Dystrobrevin (DTNA) in Macaca fascicularis

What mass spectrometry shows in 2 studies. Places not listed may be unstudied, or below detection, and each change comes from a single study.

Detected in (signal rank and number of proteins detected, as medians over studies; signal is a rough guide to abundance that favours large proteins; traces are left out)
* cerebral cortex  no. 1100 of 5300 (1 study)
* spinal cord  no. 1100 of 5200 (1 study)

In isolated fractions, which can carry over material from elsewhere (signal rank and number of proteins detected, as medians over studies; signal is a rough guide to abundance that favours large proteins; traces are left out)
* cerebral cortex, synaptosomes  no. 1900 of 7900 (1 study)